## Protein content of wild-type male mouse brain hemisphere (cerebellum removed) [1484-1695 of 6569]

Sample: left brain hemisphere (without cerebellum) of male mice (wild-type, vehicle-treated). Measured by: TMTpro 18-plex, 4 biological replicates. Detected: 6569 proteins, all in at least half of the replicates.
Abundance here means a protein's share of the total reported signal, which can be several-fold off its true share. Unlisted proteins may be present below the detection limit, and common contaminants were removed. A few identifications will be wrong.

• Shroom2: 190 ppm
• Phpt1: 190 ppm
• Camkk2: 190 ppm
• Gpm6b: 190 ppm
• Nlgn3: 190 ppm
• Txn: 190 ppm
• Cpne4: 190 ppm
• Psmc6: 190 ppm
• Nptx1: 190 ppm
• Akt3: 190 ppm
• Nt5c: 190 ppm
• Akr1b10: 190 ppm
• Apc: 190 ppm
• Acin1: 190 ppm
• Tecpr1: 190 ppm
• Braf: 190 ppm
• Avl9: 190 ppm
• Magi1: 190 ppm
• Ptges2: 190 ppm
• Sf3a3: 190 ppm
• Mapk3: 190 ppm
• Oplah: 190 ppm
• Itsn2: 190 ppm
• Padi2: 190 ppm
• Pdcd6: 190 ppm
• Rangap1: 190 ppm
• Gabbr2: 190 ppm
• Tardbp: 190 ppm
• Itpa: 190 ppm
• Pdk3: 180 ppm
• Sncg: 180 ppm
• Scamp1: 180 ppm
• Mia3: 180 ppm
• Snw1: 180 ppm
• Slc25a25: 180 ppm
• Fkbp15: 180 ppm
• Psme1: 180 ppm
• Nck2: 180 ppm
• Mtmr2: 180 ppm
• Fus: 180 ppm
• Sos1: 180 ppm
• Ensa: 180 ppm
• Gabrb2: 180 ppm
• Ggt7: 180 ppm
• Abcb1a: 180 ppm
• Plpp3: 180 ppm
• Jup: 180 ppm
• Hapln2: 180 ppm
• Sparcl1: 180 ppm
• Ube2n: 180 ppm
• Taok1: 180 ppm
• Strn3: 180 ppm
• Rimbp2: 180 ppm
• Hsd17b12: 180 ppm
• Exoc7: 180 ppm
• Api5: 180 ppm
• Slc6a17: 180 ppm
• Tmx2: 180 ppm
• Chp1: 180 ppm
• Hint1: 180 ppm
• Stx12: 180 ppm
• Tbc1d24: 180 ppm
• Ndufc2: 180 ppm
• Gucy1a2: 180 ppm
• Srsf5: 180 ppm
• Kctd12: 180 ppm
• Nid2: 180 ppm
• Them4: 180 ppm
• Khdrbs1: 180 ppm
• Vps52: 180 ppm
• Uqcrh: 180 ppm
• Enpp6: 180 ppm
• Pmm2: 180 ppm
• Serpine2: 180 ppm
• Syap1: 180 ppm
• Snap25: 180 ppm
• Atp5f1d: 180 ppm
• Tst: 180 ppm
• Txnrd1: 180 ppm
• Ranbp3: 180 ppm
• Nln: 180 ppm
• Ehbp1: 180 ppm
• Rap1b: 180 ppm
• Mark1: 180 ppm
• Gpx1: 180 ppm
• Wasl: 180 ppm
• Adam23: 180 ppm
• Syngr3: 180 ppm
• Dnajc7: 180 ppm
• Pnn: 180 ppm
• Epdr1: 180 ppm
• Psmd8: 180 ppm
• Pfdn2: 180 ppm
• Srsf4: 180 ppm
• Dock4: 180 ppm
• Vps4b: 180 ppm
• Cops5: 180 ppm
• Nucb1: 180 ppm
• Rheb: 180 ppm
• Wipf3: 180 ppm
• Sgsm1: 180 ppm
• Srgap2: 180 ppm
• Eif3e: 180 ppm
• Cpne5: 180 ppm
• Ndrg1: 180 ppm
• Ddc: 180 ppm
• Hip1: 180 ppm
• Mtmr1: 180 ppm
• Pld3: 180 ppm
• Gsr: 180 ppm
• Ablim1: 180 ppm
• Prodh: 180 ppm
• Scrn3: 180 ppm
• Plin3: 180 ppm
• Arhgap23: 180 ppm
• Srp72: 180 ppm
• Ptgr2: 180 ppm
• Mtch1: 180 ppm
• Slc25a18: 180 ppm
• Ufm1: 170 ppm
• Qki: 170 ppm
• Bcap31: 170 ppm
• Mccc1: 170 ppm
• Psmd12: 170 ppm
• Atp5f1e: 170 ppm
• Cygb: 170 ppm
• Rab39b: 170 ppm
• Snph: 170 ppm
• Uba3: 170 ppm
• Grm1: 170 ppm
• Nudcd3: 170 ppm
• Hsdl2: 170 ppm
• Rabl6: 170 ppm
• Rftn2: 170 ppm
• Bzw1: 170 ppm
• Camkk1: 170 ppm
• Lingo1: 170 ppm
• Map1lc3a: 170 ppm
• Pde4b: 170 ppm
• Ndufa2: 170 ppm
• Me2: 170 ppm
• Golga3: 170 ppm
• Pgp: 170 ppm
• Pgls: 170 ppm
• Rnh1: 170 ppm
• Blvra: 170 ppm
• Hdac11: 170 ppm
• Scfd1: 170 ppm
• Prrt2: 170 ppm
• Col1a2: 170 ppm
• Pcdh9: 170 ppm
• Calu: 170 ppm
• Rpl29: 170 ppm
• Nrxn2: 170 ppm
• Diaph1: 170 ppm
• Cdh2: 170 ppm
• Rad23b: 170 ppm
• Chordc1: 170 ppm
• Nrdc: 170 ppm
• Nceh1: 170 ppm
• Snrpa: 170 ppm
• Inf2: 170 ppm
• Impdh2: 170 ppm
• Vps29: 170 ppm
• Apool: 170 ppm
• Ntrk2: 170 ppm
• Arhgap26: 170 ppm
• Nedd8: 170 ppm
• Comt: 170 ppm
• Rpl14: 170 ppm
• Nptxr: 170 ppm
• Hnrnpul1: 170 ppm
• Apoo: 170 ppm
• Sec24c: 170 ppm
• Vbp1: 170 ppm
• Mif: 170 ppm
• Nt5c3a: 170 ppm
• Ube2k: 170 ppm
• Rap2b: 170 ppm
• Gnl1: 170 ppm
• Pdxdc1: 170 ppm
• Mgll: 170 ppm
• Ddx46: 170 ppm
• Hagh: 170 ppm
• Lrrc57: 170 ppm
• Dcps: 170 ppm
• Kcnab2: 170 ppm
• Vps33a: 170 ppm
• Parp1: 170 ppm
• Asap2: 170 ppm
• Hap1: 170 ppm
• Tnc: 170 ppm
• Plcxd3: 170 ppm
• Ptk2: 170 ppm
• Ocrl: 170 ppm
• Myo1b: 170 ppm
• Itgb1: 170 ppm
• Scamp3: 170 ppm
• Dlgap1: 170 ppm
• Pip4k2c: 170 ppm
• Slc44a1: 170 ppm
• Uchl5: 170 ppm
• Cdc5l: 170 ppm
• Fn3krp: 170 ppm
• Anxa11: 170 ppm
• Uba5: 170 ppm
• Gldc: 170 ppm
• Mt-Cyb: 170 ppm
• Eif4e: 160 ppm
• Nop56: 160 ppm
• Inpp1: 160 ppm
• Ndufb7: 160 ppm